NADH dehydrogenase [ubiquinone] 1 beta subcomplex subunit 5, mitochondrial (ndufb5), Danio rerio

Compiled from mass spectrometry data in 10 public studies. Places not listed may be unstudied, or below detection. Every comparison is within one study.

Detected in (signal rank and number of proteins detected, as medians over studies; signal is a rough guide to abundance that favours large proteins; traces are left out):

  ventricle  #500 of 5000 (1 study)
  atrium  #630 of 5300 (1 study)
  liver  #980 of 5200 (1 study)
  larval trunk  #1000 of 5700 (1 study)
  endothelial cells  #630 of 2000 (1 study)
  heart  #620 of 1200 (1 study)
  eye  #980 of 2700 (1 study)
  embryo  #1900 of 3800 (1 study)
  sperm  #2200 of 4700 (1 study)
  PAC2 cells  #3500 of 6400 (1 study)

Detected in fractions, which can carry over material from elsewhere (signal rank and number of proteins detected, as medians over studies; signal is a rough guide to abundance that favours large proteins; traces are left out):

  skeletal muscle, mitochondria  #320 of 1100 (1 study)

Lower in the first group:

  zebrafish PAC2 embryonic cell line cultured cells; day 18 (early stationary phase) vs day 7 (mid-exponential phase): 1.5-fold (n=3)